Gallus gallus Dynamin GTPase (LOC430067)

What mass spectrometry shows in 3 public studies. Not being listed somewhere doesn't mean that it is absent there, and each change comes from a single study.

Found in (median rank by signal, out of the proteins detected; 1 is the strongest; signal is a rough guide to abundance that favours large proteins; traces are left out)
• bursa of Fabricius (Gallus gallus with Reticuloendotheliosis virus) — no. 380 of 5600 (1 study)
• midbrain — no. 550 of 5800 (1 study)
• chondrogenic micromass culture — no. 1100 of 5900 (1 study)